Proteins of the cell wall (extracellular matrix) fraction of jute (Corchorus olitorius) seedlings, pooled across stem rot infection

Jute seedlings were left uninfected or infected with the fungus Macrophomina phaseolina, which causes stem rot, and sampled at 24, 48 and 96 hours after infection. The extracellular matrix (cell wall) fraction was made by washing the insoluble pellet of ground tissue and releasing wall-associated proteins with a calcium chloride extraction. The isobaric-tagged samples from all time points were combined before analysis, so this list describes the mixture rather than any single condition.

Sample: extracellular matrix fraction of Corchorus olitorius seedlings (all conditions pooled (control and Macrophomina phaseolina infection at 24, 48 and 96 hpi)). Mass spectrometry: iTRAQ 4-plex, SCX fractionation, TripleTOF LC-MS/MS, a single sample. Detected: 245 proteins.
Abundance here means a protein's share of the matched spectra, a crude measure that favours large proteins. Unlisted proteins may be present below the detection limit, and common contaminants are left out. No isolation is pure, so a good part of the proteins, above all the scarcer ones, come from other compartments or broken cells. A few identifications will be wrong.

COLO4_28609 (5-methyltetrahydropteroyltriglutamate--homocysteine S-methyltransferase): 3.5%; COLO4_21320 (glucan endo-1,3-beta-D-glucosidase): 3.4%; COLO4_17813 (Pathogenesis-related protein 1): 3.2%; COLO4_33603 (Peroxidase): 2.9%; COLO4_26902 (Thaumatin): 2.9%; COLO4_09120 (Peptidase A1): 2.8%; COLO4_17607 (malate dehydrogenase): 2.7%; COLO4_17077 (Glycine cleavage system H protein): 2.6%; COLO4_20668 (Peptidase A1): 2.4%; COLO4_12396 (Nucleoside diphosphate kinase): 2%; COLO4_33803 (Thioredoxin): 1.9%; COLO4_29787 (monodehydroascorbate reductase (NADH)): 1.8%; COLO4_26051 (Multicopper oxidase, type 1): 1.6%; COLO4_30249 (Leucine-rich repeat-containing N-terminal plant-type domain-containing protein): 1.5%; COLO4_09755 (glycerophosphodiester phosphodiesterase): 1.3%; COLO4_35212 (Peptidase A1): 1.3%; COLO4_10462 (23 kDa jasmonate-induced protein-like protein): 1.2%; COLO4_22769 (Calcium-binding EF-hand): 1.2%; COLO4_30755 (Germin-like protein): 1.1%; COLO4_25669 (Sedoheptulose-1,7-bisphosphatase, chloroplastic): 1%; COLO4_25348 (beta-glucosidase): 0.99%; COLO4_26135 (Ferredoxin--NADP reductase, chloroplastic): 0.91%; COLO4_10440 (Peroxidase): 0.91%; COLO4_27523 (Peroxidase): 0.9%; COLO4_12014 (Heme peroxidase, plant/fungal/bacterial): 0.89%; COLO4_21757 (Dirigent protein): 0.88%.
COLO4_29824 (phosphopyruvate hydratase): 0.86%; COLO4_21957 (Fructose-bisphosphate aldolase): 0.85%; COLO4_21219 (Peroxiredoxin Q, chloroplastic): 0.82%; COLO4_17255 (Triosephosphate isomerase): 0.82%; COLO4_25547 (Peptidase S8/S53 domain-containing protein): 0.79%; COLO4_12576 (FAS1 domain-containing protein): 0.77%; COLO4_23985 (DUF642 domain-containing protein): 0.71%; COLO4_22315 (Glycoside hydrolase, family 1): 0.71%; COLO4_16728 (Pectin acetylesterase): 0.69%; COLO4_14850 (Actin-binding, cofilin/tropomyosin type): 0.66%; COLO4_06262 (Cytochrome b5 heme-binding domain-containing protein): 0.65%; COLO4_31789 (Lactoylglutathione lyase): 0.64%; COLO4_16373 (Non-specific lipid-transfer protein): 0.62%; COLO4_04972 (FAS1 domain-containing protein): 0.61%; COLO4_26041 (Fructose-bisphosphate aldolase): 0.61%; COLO4_35983 (FAS1 domain-containing protein): 0.59%; COLO4_18514 (Triosephosphate isomerase): 0.56%; COLO4_23383 (Desiccation-related protein PCC13-62-like protein): 0.55%; COLO4_09260 (peroxidase): 0.55%; COLO4_17376 (Proteinase inhibitor I3, Kunitz legume): 0.5%; COLO4_26901 (Thaumatin): 0.49%; COLO4_28942 (peptidylprolyl isomerase): 0.49%; COLO4_14783 (NAD(P)-binding domain-containing protein): 0.48%; COLO4_05343 (chitinase): 0.48%; COLO4_09407 (Thioredoxin): 0.48%; COLO4_36053 (Superoxide dismutase): 0.47%.
COLO4_17344 (D-isomer specific 2-hydroxyacid dehydrogenase, NAD-binding protein): 0.46%; COLO4_23102 (Peptidyl-prolyl cis-trans isomerase): 0.46%; COLO4_30663 (Glycoside hydrolase, family 32): 0.46%; COLO4_09525 (NAD(P)H dehydrogenase (quinone)): 0.45%; COLO4_13853 (Mss4-like protein): 0.41%; COLO4_24170 (Alcohol dehydrogenase superfamily, zinc-type): 0.38%; COLO4_38071 (Amine oxidase): 0.38%; COLO4_08367 (monodehydroascorbate reductase (NADH)): 0.37%; COLO4_07916 (Glycoside hydrolase, family 31): 0.37%; COLO4_18928 (Aspartate aminotransferase): 0.35%; COLO4_14919 (Photosystem II PsbP, oxygen evolving complex): 0.34%; COLO4_16372 (Non-specific lipid-transfer protein): 0.34%; COLO4_16157 (Proteinase inhibitor I3, Kunitz legume): 0.33%; COLO4_29610 (thioredoxin-dependent peroxiredoxin): 0.33%; COLO4_24706 (Protein disulfide-isomerase): 0.32%; COLO4_36120 (Uncharacterized protein): 0.32%; COLO4_14132 (beta-fructofuranosidase): 0.31%; COLO4_26508 (Alpha-amylase): 0.31%; COLO4_26216 (Peptidase C1A papain C-terminal domain-containing protein): 0.31%; COLO4_36598 (glutamate synthase (ferredoxin)): 0.3%; COLO4_10442 (peroxidase): 0.29%; COLO4_34719 (Profilin): 0.29%; COLO4_05282 (Glucose-methanol-choline oxidoreductase N-terminal domain-containing protein): 0.28%; COLO4_23087 (Peptidase C1A papain C-terminal domain-containing protein): 0.28%; COLO4_24571 (Cytochrome c, class IA/ IB): 0.28%; COLO4_29810 (Fructose-bisphosphate aldolase): 0.28%.
COLO4_31900 (Proteinase inhibitor I25, cystatin): 0.28%; COLO4_21898 (Ferredoxin--NADP reductase, chloroplastic): 0.28%; COLO4_18809 (Cytosol aminopeptidase domain-containing protein): 0.27%; COLO4_12672 (Phosphomannomutase): 0.27%; COLO4_23040 (Carboxypeptidase): 0.27%; COLO4_19195 (Superoxide dismutase): 0.27%; COLO4_15876 (Malate dehydrogenase): 0.27%; COLO4_17825 (Aminotransferase, class I/classII): 0.26%; COLO4_36470 (glucan endo-1,3-beta-D-glucosidase): 0.25%; COLO4_15321 (phosphoglycerate mutase (2,3-diphosphoglycerate-independent)): 0.25%; COLO4_09663 (YjgF-like protein): 0.25%; COLO4_05357 (FAS1 domain-containing protein): 0.25%; COLO4_18980 (Peroxidase): 0.24%; COLO4_31797 (Aminomethyltransferase): 0.23%; COLO4_33851 (Peroxidase): 0.23%; COLO4_09086 (Ribosome-recycling factor, chloroplastic): 0.23%; COLO4_08659 (phosphopyruvate hydratase): 0.22%; COLO4_10836 (Peptidase S8/S53 domain-containing protein): 0.22%; COLO4_28957 (Alcohol dehydrogenase superfamily, zinc-type): 0.22%; COLO4_15051 (Triosephosphate isomerase, cytosolic): 0.21%; COLO4_11530 (Peptidase S8/S53 domain-containing protein): 0.21%; COLO4_14651 (fructose-bisphosphatase): 0.21%; COLO4_03674 (Glycoside hydrolase, family 28): 0.21%; COLO4_15697 (Glycoside hydrolase, family 1): 0.2%; COLO4_13432 (Auxin response factor): 0.19%; COLO4_19771 (UTP--glucose-1-phosphate uridylyltransferase): 0.19%.
COLO4_32650 (Ferredoxin--nitrite reductase, chloroplastic): 0.18%; COLO4_37218 (Cupredoxin): 0.17%; COLO4_24451 (Calcium-binding EF-hand): 0.17%; COLO4_13373 (Alpha-mannosidase): 0.17%; COLO4_07229 (alanine--glyoxylate transaminase): 0.17%; COLO4_37248 (Alpha-mannosidase): 0.17%; COLO4_38389 (glutathione transferase): 0.17%; COLO4_20423 (Nuclear transport factor 2): 0.16%; COLO4_33413 (Soluble quinoprotein glucose/sorbosone dehydrogenase): 0.16%; COLO4_26789 (Nuclear protein): 0.16%; COLO4_23394 (glutathione transferase): 0.15%; COLO4_28091 (Peptidase C48, SUMO/Sentrin/Ubl1): 0.15%; COLO4_10436 (Peroxidase): 0.15%; COLO4_26842 (alpha-glucosidase): 0.15%; COLO4_17996 (Cupredoxin): 0.15%; COLO4_10922 (Beta-hexosaminidase): 0.15%; COLO4_14133 (Cupredoxin): 0.15%; COLO4_23298 (Bet v I/Major latex protein domain-containing protein): 0.15%; COLO4_16184 (14-3-3 protein): 0.15%; COLO4_17397 ((S)-ureidoglycine aminohydrolase cupin domain-containing protein): 0.14%; COLO4_15561 (Purple acid phosphatase): 0.14%; COLO4_16143 (Proteinase inhibitor I3, Kunitz legume): 0.14%; COLO4_23613 (Glyceraldehyde-3-phosphate dehydrogenase): 0.13%; COLO4_26991 (Adenosine kinase): 0.12%; COLO4_17557 (Bulb-type lectin domain-containing protein): 0.12%; COLO4_33850 (Peroxidase): 0.12%.
COLO4_12022 (14-3-3 protein): 0.12%; COLO4_32079 (Phosphoglycolate phosphatase): 0.12%; COLO4_30870 (Pectinesterase): 0.12%; COLO4_29336 (Peroxidase): 0.11%; COLO4_34553 (Dimeric alpha-beta barrel): 0.11%; COLO4_05523 (Photosystem II PsbP, oxygen evolving complex): 0.11%; COLO4_17842 (Aldo/keto reductase): 0.11%; COLO4_04389 (Laccase): 0.11%; COLO4_25546 (Peptidase S8/S53 domain-containing protein): 0.11%; COLO4_36597 (glutamate synthase (ferredoxin)): 0.1%; COLO4_26535 (Peptidase S8/S53 domain-containing protein): 0.1%; COLO4_31664 (NAD(P)H dehydrogenase (quinone)): 0.097%; COLO4_19447 (Alpha-galactosidase): 0.097%; COLO4_13372 (Alpha-mannosidase): 0.097%; COLO4_16001 (peptidylprolyl isomerase): 0.09%; COLO4_18435 (Cupin type-1 domain-containing protein): 0.09%; COLO4_04683 (malate dehydrogenase): 0.09%; COLO4_28537 (Peptidase S8/S53 domain-containing protein): 0.09%; COLO4_32581 (Plant basic secretory protein (BSP) family protein): 0.09%; COLO4_38023 (Nudix hydrolase domain-containing protein): 0.083%; COLO4_26507 (alpha-amylase): 0.083%; COLO4_05579 (Proteinase inhibitor I13, potato inhibitor I): 0.083%; COLO4_20868 (Fibronectin type III-like domain-containing protein): 0.083%; COLO4_12756 (Glycoside hydrolase, family 28): 0.083%; COLO4_19307 (Dimeric alpha-beta barrel): 0.083%; COLO4_16331 (Glycoside hydrolase, family 3): 0.076%.
COLO4_19602 (Photosynthesis system II assembly factor Ycf48/Hcf136-like domain-containing protein): 0.076%; COLO4_04747 (Glycoside hydrolase, family 1): 0.076%; COLO4_34814 (Nucleoside phosphorylase domain-containing protein): 0.076%; COLO4_03518 (Nucleoside diphosphate kinase): 0.076%; COLO4_32675 (Peptidase M16C associated domain-containing protein): 0.076%; COLO4_14337 (Cytochrome b5 heme-binding domain-containing protein): 0.076%; COLO4_33602 (Peroxidase): 0.076%; COLO4_38015 (4-hydroxy-4-methyl-2-oxoglutarate aldolase): 0.076%; COLO4_12095 (Beta-galactosidase): 0.076%; COLO4_28984 (Carbonic anhydrase): 0.069%; COLO4_26752 (Transferase): 0.069%; COLO4_23230 (Probable glutamyl endopeptidase, chloroplastic): 0.069%; COLO4_22484 (Peptidase A1): 0.069%; COLO4_18954 (Plastocyanin-like protein): 0.069%; COLO4_34799 (Lactoylglutathione lyase): 0.069%; COLO4_20015 (Dienelactone hydrolase): 0.069%; COLO4_35918 (Lipase, GDSL): 0.069%; COLO4_25481 (Pentapeptide repeat-containing protein): 0.069%; COLO4_20266 (Glutathione reductase): 0.062%; COLO4_18782 (NADP-dependent glyceraldehyde-3-phosphate dehydrogenase): 0.062%; COLO4_17845 (inorganic diphosphatase): 0.062%; COLO4_10917 (Glutathione S-transferase/chloride channel, C-terminal): 0.062%; COLO4_32607 (Cyclase protein): 0.062%; COLO4_26452 (Peptidase S9 prolyl oligopeptidase catalytic domain-containing protein): 0.062%; COLO4_26288 (NmrA-like protein): 0.062%; COLO4_11061 (Lactoylglutathione lyase): 0.062%.
COLO4_10426 (Aldose 1-epimerase): 0.062%; COLO4_34577 (Pectinesterase inhibitor): 0.055%; COLO4_23317 (Pectinesterase): 0.055%; COLO4_16441 (Fibronectin type III-like domain-containing protein): 0.055%; COLO4_33562 (Ketol-acid reductoisomerase): 0.055%; COLO4_32521 (Fibronectin type III-like domain-containing protein): 0.048%; COLO4_15752 (GST N-terminal domain-containing protein): 0.048%; COLO4_18679 (Peptidase S9 prolyl oligopeptidase catalytic domain-containing protein): 0.048%; COLO4_12726 (Uncharacterized protein): 0.048%; COLO4_08949 (non-specific serine/threonine protein kinase): 0.048%; COLO4_25920 (Coatomer subunit gamma): 0.048%; COLO4_27232 (HMA domain-containing protein): 0.048%; COLO4_21956 (Zinc finger, B-box): 0.048%; COLO4_17448 (Chalcone-flavonone isomerase family protein): 0.048%; COLO4_32620 (Leucine-rich repeat-containing N-terminal plant-type domain-containing protein): 0.048%; COLO4_21444 (aminobutyraldehyde dehydrogenase): 0.048%; COLO4_21140 (Ferredoxin-like protein): 0.041%; COLO4_37215 (Transaldolase): 0.041%; RBCS (Ribulose bisphosphate carboxylase small subunit, chloroplastic): 0.041%; COLO4_12160 (Proteinase inhibitor I13, potato inhibitor I): 0.041%; COLO4_16176 (fructokinase): 0.041%; COLO4_22425 (chitinase): 0.041%; COLO4_38073 (Amine oxidase): 0.041%; COLO4_21319 (glucan endo-1,3-beta-D-glucosidase): 0.041%; COLO4_16756 (Pectinesterase): 0.035%; COLO4_23178 (Dihydroorotate dehydrogenase): 0.035%.
COLO4_18119 (Dimeric alpha-beta barrel): 0.035%; COLO4_13619 (glucan endo-1,3-beta-D-glucosidase): 0.035%; COLO4_04559 (Cytochrome b5 heme-binding domain-containing protein): 0.035%; COLO4_31099 (non-specific serine/threonine protein kinase): 0.035%; COLO4_27881 (Purple acid phosphatase): 0.035%; COLO4_27272 (HAD-superfamily hydrolase, subfamily IA, variant 3): 0.035%; COLO4_30739 (Peptidase S8/S53 domain-containing protein): 0.035%; COLO4_09367 (Bifunctional inhibitor/plant lipid transfer protein/seed storage helical domain-containing protein): 0.035%; COLO4_18221 (Ubiquitin): 0.035%; COLO4_20490 (Carboxypeptidase): 0.035%; COLO4_18094 (cathepsin H): 0.035%; COLO4_05530 (Uncharacterized protein): 0.035%; COLO4_35028 (glucan endo-1,3-beta-D-glucosidase): 0.028%; COLO4_14406 (Guanosine nucleotide diphosphate dissociation inhibitor): 0.028%; COLO4_15088 (peptidylprolyl isomerase): 0.028%; COLO4_24657 (Cellular retinaldehyde binding/alpha-tocopherol transport): 0.028%; COLO4_11437 (Peptidase S8/S53 domain-containing protein): 0.028%; COLO4_13148 (Bet v I/Major latex protein domain-containing protein): 0.028%; COLO4_18359 (L-ascorbate oxidase): 0.028%; COLO4_27057 (Peroxidase): 0.028%; COLO4_33761 (3-hydroxyisobutyryl-CoA hydrolase): 0.028%; COLO4_17313 (Peptidase S8/S53 domain-containing protein): 0.028%; COLO4_27187 (Plastocyanin-like protein): 0.028%; COLO4_34840 (Aspartate aminotransferase): 0.028%; COLO4_26833 (Ferredoxin--NADP reductase, chloroplastic): 0.021%; atpB (ATP synthase subunit beta, chloroplastic): 0.021%.
COLO4_11186 (peroxidase): 0.021%; COLO4_16898 (Phosphoribulokinase): 0.021%; COLO4_18204 (beta-galactosidase): 0.021%; XTH1 (Xyloglucan endotransglucosylase/hydrolase): 0.021%; COLO4_27285 (Peroxidase): 0.021%; COLO4_29128 (Sucraseferredoxin-like protein): 0.021%; COLO4_32642 (Thioredoxin): 0.021%; COLO4_33134 (Leucine-rich repeat-containing N-terminal plant-type domain-containing protein): 0.021%; COLO4_15882 (Aldo/keto reductase): 0.021%; COLO4_18280 (Acid phosphatase (Class B)): 0.021%; COLO4_11183 (peroxidase): 0.021%.

Many of the leading proteins are classic secreted defence and wall-remodelling proteins, including pathogenesis-related protein 1, thaumatins, a beta-1,3-glucanase, several class III peroxidases, aspartic proteases (peptidase A1), a germin-like protein, a dirigent protein, pectin acetylesterase and FAS1-domain arabinogalactan proteins. Chloroplast proteins such as the 23 kDa oxygen-evolving subunit of photosystem II, plastocyanin and ferredoxin are also prominent, showing that this is a crude wall fraction carrying over abundant intracellular protein. No fungal proteins were detected.